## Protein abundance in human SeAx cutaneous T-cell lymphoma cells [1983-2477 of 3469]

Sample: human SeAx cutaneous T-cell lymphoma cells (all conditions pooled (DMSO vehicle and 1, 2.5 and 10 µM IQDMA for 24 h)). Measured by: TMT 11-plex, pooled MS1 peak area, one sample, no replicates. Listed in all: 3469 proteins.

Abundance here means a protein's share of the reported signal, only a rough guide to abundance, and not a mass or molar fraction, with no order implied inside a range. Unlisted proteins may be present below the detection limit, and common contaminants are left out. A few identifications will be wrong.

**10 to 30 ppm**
• AAAS, Aladin
• AAMP, Angio-associated migratory cell protein
• AARS2, Alanine--tRNA ligase, mitochondrial
• ABHD10, Palmitoyl-protein thioesterase ABHD10, mitochondrial
• ABI1, Abl interactor 1
• ACOT9, Acyl-coenzyme A thioesterase 9, mitochondrial
• ACSL3, Fatty acid CoA ligase Acsl3
• ACSS2, Acetyl-coenzyme A synthetase, cytoplasmic
• ACTN1, Alpha-actinin-1
• ADD2, Beta-adducin
• ADNP, Activity-dependent neuroprotector homeobox protein
• ADPRS, ADP-ribosylhydrolase ARH3
• AFDN, Afadin
• AFG3L2, Mitochondrial inner membrane m-AAA protease component AFG3L2
• AKAP8L, A-kinase anchor protein 8-like
• AKR1C1, Aldo-keto reductase family 1 member C1
• AKR1C3, Aldo-keto reductase family 1 member C3
• AKR1C4, Aldo-keto reductase family 1 member C4
• ALAD, Delta-aminolevulinic acid dehydratase
• AMPD2, AMP deaminase 2
• ANAPC7, Anaphase-promoting complex subunit 7
• ANKHD1, Ankyrin repeat and KH domain-containing protein 1
• ANXA8L1, Annexin A8-like protein 1
• AP2S1, AP-2 complex subunit sigma
• AP3M1, AP-3 complex subunit mu-1
• AP3S1, AP-3 complex subunit sigma-1
• AQR, RNA helicase aquarius
• ARFGAP1, ADP-ribosylation factor GTPase-activating protein 1
• ARFGEF1, Brefeldin A-inhibited guanine nucleotide-exchange protein 1
• ARHGAP10, Rho GTPase-activating protein 10
• ARHGAP45, Rho GTPase-activating protein 45
• ARHGEF1, Rho guanine nucleotide exchange factor 1
• ARL6IP4, ADP-ribosylation factor-like protein 6-interacting protein 4
• ARMC1, Armadillo repeat-containing protein 1
• ATP5F1E, ATP synthase F(1) complex subunit epsilon, mitochondrial
• ATP5F1EP2, ATP synthase subunit epsilon-like protein, mitochondrial
• ATP5MJ, ATP synthase F(0) complex subunit j, mitochondrial
• BABAM2, BRISC and BRCA1-A complex member 2
• BAX, Apoptosis regulator BAX
• BCL7B, B-cell CLL/lymphoma 7 protein family member B
• BROX, BRO1 domain-containing protein BROX
• C1orf50, Uncharacterized protein C1orf50
• CAMK1D, Calcium/calmodulin-dependent protein kinase type 1D
• CAMK4, Calcium/calmodulin-dependent protein kinase type IV
• CCDC6, Coiled-coil domain-containing protein 6
• CCT6B, T-complex protein 1 subunit zeta-2
• CD46, Membrane cofactor protein
• CDK11B, Cyclin-dependent kinase 11B
• CEBPZ, CCAAT/enhancer-binding protein zeta
• CFAP20, Cilia- and flagella-associated protein 20
• CHAC2, Glutathione-specific gamma-glutamylcyclotransferase 2
• CHD3, Chromodomain-helicase-DNA-binding protein 3
• CHMP4A, Charged multivesicular body protein 4a
• CISD1, CDGSH iron-sulfur domain-containing protein 1
• CLASP1, CLIP-associating protein 1
• CLNS1A, Methylosome subunit pICln
• CLPB, Mitochondrial disaggregase
• CNOT3, CCR4-NOT transcription complex subunit 3
• CNOT7, CCR4-NOT transcription complex subunit 7
• COA3, Cytochrome c oxidase assembly factor 3 homolog, mitochondrial
• COPS7A, COP9 signalosome complex subunit 7a
• COPS7B, COP9 signalosome complex subunit 7b
• CPD, Carboxypeptidase D
• CPNE3, Copine-3
• CPSF2, Cleavage and polyadenylation specificity factor subunit 2
• CPT2, Carnitine O-palmitoyltransferase 2, mitochondrial
• CRNKL1, Crooked neck-like protein 1
• CSNK2A2, Casein kinase II subunit alpha'
• CSTF2, Cleavage stimulation factor subunit 2
• CSTF2T, Cleavage stimulation factor subunit 2 tau variant
• CTR9, RNA polymerase-associated protein CTR9 homolog
• CTSA, Lysosomal protective protein
• CYB5R1, NADH-cytochrome b5 reductase 1
• CYBC1, Cytochrome b-245 chaperone 1
• DAD1, Dolichyl-diphosphooligosaccharide--protein glycosyltransferase subunit DAD1
• DCP1B, mRNA-decapping enzyme 1B
• DDX24, ATP-dependent RNA helicase DDX24
• DDX52, Probable ATP-dependent RNA helicase DDX52
• DDX54, ATP-dependent RNA helicase DDX54
• DDX55, ATP-dependent RNA helicase DDX55
• DESI1, Desumoylating isopeptidase 1
• DHRS7, Dehydrogenase/reductase SDR family member 7
• DHX29, ATP-dependent RNA helicase DHX29
• DIMT1, Dimethyladenosine transferase
• DIS3, Exosome complex exonuclease RRP44
• DLAT, Dihydrolipoyllysine-residue acetyltransferase component of pyruvate dehydrogenase complex, mitochondrial
• DNAJA2, DnaJ homolog subfamily A member 2
• DNAJC11, DnaJ homolog subfamily C member 11
• DNPEP, Aspartyl aminopeptidase
• DPP7, Dipeptidyl peptidase 2
• DPP9, Dipeptidyl peptidase 9
• DRAP1, Dr1-associated corepressor
• DRG2, Developmentally-regulated GTP-binding protein 2
• DYNC1I2, Cytoplasmic dynein 1 intermediate chain 2
• EED, Polycomb protein EED
• EIF2B4, Translation initiation factor eIF2B subunit delta
• EIF2B5, Translation initiation factor eIF2B subunit epsilon
• ELAC2, Zinc phosphodiesterase ELAC protein 2
• EMC1, ER membrane protein complex subunit 1
• EMC7, Endoplasmic reticulum membrane protein complex subunit 7
• ERGIC1, Endoplasmic reticulum-Golgi intermediate compartment protein 1
• ERGIC2, Endoplasmic reticulum-Golgi intermediate compartment protein 2
• ERLEC1, Endoplasmic reticulum lectin 1
• ESYT2, Extended synaptotagmin-2
• EXOSC2, Exosome complex component RRP4
• EXOSC9, Exosome complex component RRP45
• FAM3C, Protein FAM3C
• FAM50A, Protein FAM50A
• FHIP2A, FHF complex subunit HOOK interacting protein 2A
• FIBP, Acidic fibroblast growth factor intracellular-binding protein
• FKBP15, FK506-binding protein 15
• FOXK1, Forkhead box protein K1
• FUCA1, Tissue alpha-L-fucosidase
• FXR2, RNA-binding protein FXR2
• GABARAPL2, Gamma-aminobutyric acid receptor-associated protein-like 2
• GATAD2B, Transcriptional repressor p66-beta
• GATD3, Glutamine amidotransferase-like class 1 domain-containing protein 3, mitochondrial
• GATD3B, Glutamine amidotransferase-like class 1 domain-containing protein 3B mitochondrial
• GBA1, Lysosomal acid glucosylceramidase
• GCFC2, Intron Large complex component GCFC2
• GDAP1, Ganglioside-induced differentiation-associated protein 1
• GEMIN6, Gem-associated protein 6
• GFUS, GDP-L-fucose synthase
• GIGYF2, GRB10-interacting GYF protein 2
• GLRX5, Glutaredoxin-related protein 5, mitochondrial
• GNAO1, Guanine nucleotide-binding protein G(o) subunit alpha
• GNL1, Guanine nucleotide-binding protein-like 1
• GNPAT, Dihydroxyacetone phosphate acyltransferase
• GOLGA2, Golgin subfamily A member 2
• GOSR1, Golgi SNAP receptor complex member 1
• GPD1L, Glycerol-3-phosphate dehydrogenase 1-like protein
• GPKOW, G-patch domain and KOW motifs-containing protein
• GRK2, Beta-adrenergic receptor kinase 1
• GTF2F2, General transcription factor IIF subunit 2
• GTF3C4, General transcription factor 3C polypeptide 4
• GTPBP3, 5-taurinomethyluridine-[tRNA] synthase subunit GTPB3, mitochondrial
• GYG1, Glycogenin-1
• GYS1, Glycogen [starch] synthase, muscle
• H2BC1, Histone H2B type 1-A
• H2BC19P, Putative histone H2B type 2-D
• H2BC20P, Putative histone H2B type 2-C
• H3C1, Histone H3.1
• HAGH, Hydroxyacylglutathione hydrolase, mitochondrial
• HDGFL3, Hepatoma-derived growth factor-related protein 3
• HDHD5, Haloacid dehalogenase-like hydrolase domain-containing 5
• HEBP1, Heme-binding protein 1
• HEBP2, Heme-binding protein 2
• HIBCH, 3-hydroxyisobutyryl-CoA hydrolase, mitochondrial
• HIKESHI, Protein Hikeshi
• HLTF, Helicase-like transcription factor
• HM13, Signal peptide peptidase
• HMOX1, Heme oxygenase 1
• HNRNPH2, Heterogeneous nuclear ribonucleoprotein H2
• HRAS, GTPase HRas
• HSPA13, Heat shock 70 kDa protein 13
• HSPA1L, Heat shock 70 kDa protein 1-like
• HSPA2, Heat shock-related 70 kDa protein 2
• IDH3G, Isocitrate dehydrogenase [NAD] subunit gamma, mitochondrial
• IGF2BP3, Insulin-like growth factor 2 mRNA-binding protein 3
• IKBKB, Inhibitor of nuclear factor kappa-B kinase subunit beta
• IMP3, U3 small nucleolar ribonucleoprotein protein IMP3
• ISG20, Interferon-stimulated gene 20 kDa protein
• IWS1, Protein IWS1 homolog
• JAKMIP2, Janus kinase and microtubule-interacting protein 2
• KIF2C, Kinesin-like protein KIF2C
• KLC1, Kinesin light chain 1
• KPNA4, Importin subunit alpha-3
• KPNA6, Importin subunit alpha-7
• KRAS, GTPase KRas
• LACTB, Serine beta-lactamase-like protein LACTB, mitochondrial
• LAMTOR2, Ragulator complex protein LAMTOR2
• LAMTOR3, Ragulator complex protein LAMTOR3
• LEO1, RNA polymerase-associated protein LEO1
• LIN7C, Protein lin-7 homolog C
• LMO7, LIM domain only protein 7
• LPCAT1, Lysophosphatidylcholine acyltransferase 1
• LPGAT1, Acyl-CoA:lysophosphatidylglycerol acyltransferase 1
• LRBA, Lipopolysaccharide-responsive and beige-like anchor protein
• LSM1, U6 snRNA-associated Sm-like protein LSm1
• MACROH2A2, Core histone macro-H2A.2
• MAIP1, m-AAA protease-interacting protein 1, mitochondrial
• MAN2A1, Alpha-mannosidase 2
• MB21D2, Nucleotidyltransferase MB21D2
• MBD3, Methyl-CpG-binding domain protein 3
• MBNL1, Muscleblind-like protein 1
• MEPCE, 7SK snRNA methylphosphate capping enzyme
• METAP1, Methionine aminopeptidase 1
• MFAP1, Microfibrillar-associated protein 1
• MMAB, Corrinoid adenosyltransferase MMAB
• MORF4L1, Mortality factor 4-like protein 1
• MPC2, Mitochondrial pyruvate carrier 2
• MRPL3, Large ribosomal subunit protein uL3m
• MRPL40, Large ribosomal subunit protein mL40
• MRPL43, Large ribosomal subunit protein mL43
• MRPS14, Small ribosomal subunit protein uS14m
• MRPS16, Small ribosomal subunit protein bS16m
• MRPS31, Small ribosomal subunit protein mS31
• MRPS35, Small ribosomal subunit protein mS35
• MRPS6, Small ribosomal subunit protein bS6m
• MRPS7, Small ribosomal subunit protein uS7m
• MTIF2, Translation initiation factor IF-2, mitochondrial
• MTR, Methionine synthase
• MYCBP, c-Myc-binding protein
• MYH11, Myosin-11
• NAA25, N-alpha-acetyltransferase 25, NatB auxiliary subunit
• NAT1, Arylamine N-acetyltransferase 1
• NCLN, BOS complex subunit NCLN
• NDC80, Kinetochore protein NDC80 homolog
• NDRG3, Protein NDRG3
• NDUFA7, NADH dehydrogenase [ubiquinone] 1 alpha subcomplex subunit 7
• NDUFB11, NADH dehydrogenase [ubiquinone] 1 beta subcomplex subunit 11, mitochondrial
• NDUFB3, NADH dehydrogenase [ubiquinone] 1 beta subcomplex subunit 3
• NDUFS8, NADH dehydrogenase [ubiquinone] iron-sulfur protein 8, mitochondrial
• NEK7, Serine/threonine-protein kinase Nek7
• NELFA, Negative elongation factor A
• NELFE, Negative elongation factor E
• NIFK, MKI67 FHA domain-interacting nucleolar phosphoprotein
• NIT1, Deaminated glutathione amidase
• NLE1, Notchless protein homolog 1
• NMD3, 60S ribosomal export protein NMD3
• NME2P1, Putative nucleoside diphosphate kinase
• NOB1, RNA-binding protein NOB1
• NOL10, Nucleolar protein 10
• NOP16, Nucleolar protein 16
• NRAS, GTPase NRas
• NSA2, Ribosome biogenesis protein NSA2 homolog
• NSD2, Histone-lysine N-methyltransferase NSD2
• NT5C2, Cytosolic purine 5'-nucleotidase
• NUBP1, Cytosolic Fe-S cluster assembly factor NUBP1
• NUBP2, Cytosolic Fe-S cluster assembly factor NUBP2
• NUCB1, Nucleobindin-1
• NUDCD3, NudC domain-containing protein 3
• NUP160, Nuclear pore complex protein Nup160
• NUP205, Nuclear pore complex protein Nup205
• NUP88, Nuclear pore complex protein Nup88
• OCIAD1, OCIA domain-containing protein 1
• OCIAD2, OCIA domain-containing protein 2
• OGFR, Opioid growth factor receptor
• P3H1, Prolyl 3-hydroxylase 1
• P4HA1, Prolyl 4-hydroxylase subunit alpha-1
• PAIP1, Polyadenylate-binding protein-interacting protein 1
• PAK1IP1, p21-activated protein kinase-interacting protein 1
• PARN, Poly(A)-specific ribonuclease PARN
• PARP14, Protein mono-ADP-ribosyltransferase PARP14
• PBRM1, Protein polybromo-1
• PBXIP1, Pre-B-cell leukemia transcription factor-interacting protein 1
• PCM1, Pericentriolar material 1 protein
• PDCD4, Programmed cell death protein 4
• PDE12, 2',5'-phosphodiesterase 12
• PDS5A, Sister chromatid cohesion protein PDS5 homolog A
• PDS5B, Sister chromatid cohesion protein PDS5 homolog B
• PFKM, ATP-dependent 6-phosphofructokinase, muscle type
• PGP, Glycerol-3-phosphate phosphatase
• PGRMC2, Membrane-associated progesterone receptor component 2
• PHF6, PHD finger protein 6
• PHIP, PH-interacting protein
• PICALM, Phosphatidylinositol-binding clathrin assembly protein
• PIGS, GPI-anchor transamidase component PIGS
• PIGT, GPI-anchor transamidase component PIGT
• PIGU, GPI-anchor transamidase component PIGU
• PIN4, Peptidyl-prolyl cis-trans isomerase NIMA-interacting 4
• PLGRKT, Plasminogen receptor (KT)
• PMPCA, Mitochondrial-processing peptidase subunit alpha
• PNPO, Pyridoxine-5'-phosphate oxidase
• POFUT1, GDP-fucose protein O-fucosyltransferase 1
• POLE3, DNA polymerase epsilon subunit 3
• POLR1C, DNA-directed RNA polymerases I and III subunit RPAC1
• POLR2D, DNA-directed RNA polymerase II subunit RPB4
• POLR2G, DNA-directed RNA polymerase II subunit RPB7
• POLR2I, DNA-directed RNA polymerase II subunit RPB9
• POLR2L, DNA-directed RNA polymerases I, II, and III subunit RPABC5
• POP1, Ribonucleases P/MRP protein subunit POP1
• PPHLN1, Periphilin-1
• PPIE, Peptidyl-prolyl cis-trans isomerase E
• PPIL3, Peptidyl-prolyl cis-trans isomerase-like 3
• PPM1F, Protein phosphatase 1F
• PPME1, Protein phosphatase methylesterase 1
• PPP1CB, Serine/threonine-protein phosphatase PP1-beta catalytic subunit
• PPP1R12B, Protein phosphatase 1 regulatory subunit 12B
• PPP1R8, Nuclear inhibitor of protein phosphatase 1
• PPP4R2, Serine/threonine-protein phosphatase 4 regulatory subunit 2
• PPP4R3B, Serine/threonine-protein phosphatase 4 regulatory subunit 3B
• PRCC, Proline-rich protein PRCC
• PRCP, Lysosomal Pro-X carboxypeptidase
• PRDX2, Peroxiredoxin-2
• PRIM1, DNA primase small subunit
• PRKACA, cAMP-dependent protein kinase catalytic subunit alpha
• PRKCA, Protein kinase C alpha type
• PRPF38A, Pre-mRNA-splicing factor 38A
• PRRC2A, Protein PRRC2A
• PSMB6, Proteasome subunit beta type-6
• PSME4, Proteasome activator complex subunit 4
• PSMF1, Proteasome inhibitor PI31 subunit
• PTER, N-acetyltaurine hydrolase
• PTGES2, Prostaglandin E synthase 2
• PTP4A1, Protein tyrosine phosphatase type IVA 1
• PTP4A2, Protein tyrosine phosphatase type IVA 2
• PTPA, Serine/threonine-protein phosphatase 2A activator
• PTPN1, Tyrosine-protein phosphatase non-receptor type 1
• PTRHD1, Putative peptidyl-tRNA hydrolase PTRHD1
• PURB, Transcriptional regulator protein Pur-beta
• PUS7, Pseudouridylate synthase 7 homolog
• QRICH1, Transcriptional regulator QRICH1
• RAB11A, Ras-related protein Rab-11A
• RAB11FIP1, Rab11 family-interacting protein 1
• RAB18, Ras-related protein Rab-18
• RAB21, Ras-related protein Rab-21
• RAB4B, Ras-related protein Rab-4B
• RABGAP1, Rab GTPase-activating protein 1
• RABGGTB, Geranylgeranyl transferase type-2 subunit beta
• RALB, Ras-related protein Ral-B
• RAP2B, Ras-related protein Rap-2b
• RBBP9, Serine hydrolase RBBP9
• RBM15, RNA-binding protein 15
• RBM22, Pre-mRNA-splicing factor RBM22
• RBM26, RNA-binding protein 26
• RBM27, RNA-binding protein 27
• RBM34, RNA-binding protein 34
• RCOR3, REST corepressor 3
• RFC3, Replication factor C subunit 3
• RFTN1, Raftlin
• RIC8A, Chaperone Ric-8A
• RIF1, Telomere-associated protein RIF1
• RNASEH2A, Ribonuclease H2 subunit A
• RNASEH2B, Ribonuclease H2 subunit B
• RNF20, E3 ubiquitin-protein ligase BRE1A
• RPP30, Ribonuclease P protein subunit p30
• RPRD2, Regulation of nuclear pre-mRNA domain-containing protein 2
• RPS27L, Ribosomal protein eS27-like
• RPS6KA3, Ribosomal protein S6 kinase alpha-3
• RPUSD2, Pseudouridylate synthase RPUSD2
• RRAGC, Ras-related GTP-binding protein C
• RRAGD, Ras-related GTP-binding protein D
• RRM1, Ribonucleoside-diphosphate reductase large subunit
• RRP7A, Ribosomal RNA-processing protein 7 homolog A
• RUFY1, RUN and FYVE domain-containing protein 1
• RUNX1, Runt-related transcription factor 1
• RYBP, RING1 and YY1-binding protein
• SACM1L, Phosphatidylinositol-3-phosphatase SAC1
• SAMD9L, Sterile alpha motif domain-containing protein 9-like
• SAMSN1, SAM domain-containing protein SAMSN-1
• SBDS, Ribosome maturation protein SBDS
• SBF1, Myotubularin-related protein 5
• SCAF1, Splicing factor, arginine/serine-rich 19
• SCARB1, Scavenger receptor class B member 1
• SCD, Stearoyl-CoA desaturase
• SDC4, Syndecan-4
• SEC11A, Signal peptidase complex catalytic subunit SEC11A
• SEC62, Translocation protein SEC62
• SEPHS1, Selenide, water dikinase 1
• SH3BGRL3, SH3 domain-binding glutamic acid-rich-like protein 3
• SH3GL1, Endophilin-A2
• SHFL, Shiftless antiviral inhibitor of ribosomal frameshifting protein
• SHMT1, Serine hydroxymethyltransferase, cytosolic
• SIN3A, Paired amphipathic helix protein Sin3a
• SKIC2, Superkiller complex protein 2
• SLC16A1, Monocarboxylate transporter 1
• SLC25A11, Mitochondrial 2-oxoglutarate/malate carrier protein
• SLC25A4, ADP/ATP translocase 1
• SLC35B2, Adenosine 3'-phospho 5'-phosphosulfate transporter 1
• SLC4A7, Sodium bicarbonate cotransporter 3
• SLC7A1, High affinity cationic amino acid transporter 1
• SMAP2, Stromal membrane-associated protein 2
• SMARCAD1, SWI/SNF-related matrix-associated actin-dependent regulator of chromatin subfamily A containing DEAD/H box 1
• SMARCD2, SWI/SNF-related matrix-associated actin-dependent regulator of chromatin subfamily D member 2
• SNAP23, Synaptosomal-associated protein 23
• SNAPIN, SNARE-associated protein Snapin
• SNX27, Sorting nexin-27
• SNX3, Sorting nexin-3
• SNX6, Sorting nexin-6
• SPCS3, Signal peptidase complex subunit 3
• SRFBP1, Serum response factor-binding protein 1
• STAMBP, STAM-binding protein
• STAU1, Double-stranded RNA-binding protein Staufen homolog 1
• STING1, Stimulator of interferon genes protein
• STK26, Serine/threonine-protein kinase 26
• STK3, Serine/threonine-protein kinase 3
• STK38L, Serine/threonine-protein kinase 38-like
• STUB1, E3 ubiquitin-protein ligase CHIP
• SUGP2, SURP and G-patch domain-containing protein 2
• SUMF2, Inactive C-alpha-formylglycine-generating enzyme 2
• SUMO3, Small ubiquitin-related modifier 3
• SUN2, SUN domain-containing protein 2
• SYAP1, Synapse-associated protein 1
• SYNE3, Nesprin-3
• TATDN1, Deoxyribonuclease TATDN1
• TBCD, Tubulin-specific chaperone D
• TBK1, Serine/threonine-protein kinase TBK1
• TFB2M, Dimethyladenosine transferase 2, mitochondrial
• TFIP11, Tuftelin-interacting protein 11
• THOC2, THO complex subunit 2
• THOC6, THO complex subunit 6
• THOP1, Thimet oligopeptidase
• THUMPD3, tRNA (guanine(6)-N(2))-methyltransferase THUMP3
• TIMM9, Mitochondrial import inner membrane translocase subunit Tim9
• TKFC, Triokinase/FMN cyclase
• TLE3, Transducin-like enhancer protein 3
• TM9SF3, Transmembrane 9 superfamily member 3
• TM9SF4, Transmembrane 9 superfamily member 4
• TMCO1, Calcium load-activated calcium channel
• TMED2, Transmembrane emp24 domain-containing protein 2
• TMED9, Transmembrane emp24 domain-containing protein 9
• TMEM205, Transmembrane protein 205
• TMEM97, Sigma intracellular receptor 2
• TMOD1, Tropomodulin-1
• TOMM22, Mitochondrial import receptor subunit TOM22 homolog
• TOX4, TOX high mobility group box family member 4
• TP53RK, EKC/KEOPS complex subunit TP53RK
• TTI1, TELO2-interacting protein 1 homolog
• TXN2, Thioredoxin, mitochondrial
• TYMS, Thymidylate synthase
• UBE2L6, Ubiquitin/ISG15-conjugating enzyme E2 L6
• UBE2T, Ubiquitin-conjugating enzyme E2 T
• UCHL3, Ubiquitin carboxyl-terminal hydrolase isozyme L3
• UFL1, E3 UFM1-protein ligase 1
• UFSP2, Ufm1-specific protease 2
• UROD, Uroporphyrinogen decarboxylase
• USP9X, Ubiquitin carboxyl-terminal hydrolase 9X
• UTP14A, U3 small nucleolar RNA-associated protein 14 homolog A
• UTP25, U3 small nucleolar RNA-associated protein 25 homolog
• UTP6, U3 small nucleolar RNA-associated protein 6 homolog
• VAMP7, Vesicle-associated membrane protein 7
• VIRMA, Protein virilizer homolog
• VPS13C, Intermembrane lipid transfer protein VPS13C
• VPS25, Vacuolar protein-sorting-associated protein 25
• VPS28, Vacuolar protein sorting-associated protein 28 homolog
• WASHC2A, WASH complex subunit 2A
• WDHD1, WD repeat and HMG-box DNA-binding protein 1
• WDR5, WD repeat-containing protein 5
• WDR77, Methylosome protein WDR77
• WDR82, WD repeat-containing protein 82
• WNK1, Serine/threonine-protein kinase WNK1
• WRNIP1, ATPase WRNIP1
• WSB1, WD repeat and SOCS box-containing protein 1
• YTHDC1, YTH domain-containing protein 1
• ZC3H7B, Zinc finger CCCH domain-containing protein 7B
• ZCCHC8, Zinc finger CCHC domain-containing protein 8
• ZNF593, Zinc finger protein 593
• ZNF622, Cytoplasmic 60S subunit biogenesis factor ZNF622
• ZNF638, Zinc finger protein 638
• ZNF830, Zinc finger protein 830
• ZPR1, Zinc finger protein ZPR1

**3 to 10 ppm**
• ASCC2, Activating signal cointegrator 1 complex subunit 2
• ATL2, Atlastin-2
• BAG3, BAG family molecular chaperone regulator 3
• CDK6, Cyclin-dependent kinase 6
• CELF2, CUGBP Elav-like family member 2
• CENPB, Major centromere autoantigen B
• CKS1B, Cyclin-dependent kinases regulatory subunit 1
• EBI3, Interleukin-27 subunit beta
• ECHDC1, Ethylmalonyl-CoA decarboxylase
• GAMT, Guanidinoacetate N-methyltransferase
• GGA1, ADP-ribosylation factor-binding protein GGA1
• GINS4, DNA replication complex GINS protein SLD5
• IGBP1, Immunoglobulin-binding protein 1
• ILVBL, 2-hydroxyacyl-CoA lyase 2
• IPO8, Importin-8
• ISY1, Pre-mRNA-splicing factor ISY1 homolog
• KIF23, Kinesin-like protein KIF23
• LAMP2, Lysosome-associated membrane glycoprotein 2
• MBD4, Methyl-CpG-binding domain protein 4
• MDN1, Midasin
• MRPL48, Large ribosomal subunit protein mL48
• MRPS2, Small ribosomal subunit protein uS2m
• MRPS28, Small ribosomal subunit protein bS1m
• MYO19, Unconventional myosin-XIX
• NCOR1, Nuclear receptor corepressor 1
• NFYC, Nuclear transcription factor Y subunit gamma
• NKRF, NF-kappa-B-repressing factor
• NOL6, Nucleolar protein 6
• NOL9, Polynucleotide 5'-hydroxyl-kinase NOL9
• NOP53, Ribosome biogenesis protein NOP53
• NOP9, Nucleolar protein 9
• OSGEP, tRNA N6-adenosine threonylcarbamoyltransferase
• PAPOLA, Poly(A) polymerase alpha
• PCBP3, Poly(rC)-binding protein 3
• PIR, Pirin
• PPWD1, Peptidylprolyl isomerase domain and WD repeat-containing protein 1
• PREPL, Prolyl endopeptidase-like
• RRP8, Ribosomal RNA-processing protein 8
• RTCA, RNA 3'-terminal phosphate cyclase
• RTF2, Replication termination factor 2
• SFSWAP, Splicing factor, suppressor of white-apricot homolog
• SLC39A14, Metal cation symporter ZIP14
• SMARCB1, SWI/SNF-related matrix-associated actin-dependent regulator of chromatin subfamily B member 1
• SPECC1L, Cytospin-A
• TELO2, Telomere length regulation protein TEL2 homolog
• TMED7, Transmembrane emp24 domain-containing protein 7
• TPP1, Tripeptidyl-peptidase 1
• UBR7, Putative E3 ubiquitin-protein ligase UBR7
• UBXN7, UBX domain-containing protein 7
• UPF2, Regulator of nonsense transcripts 2
• WDR48, WD repeat-containing protein 48
• YLPM1, YLP motif-containing protein 1
• YTHDF3, YTH domain-containing family protein 3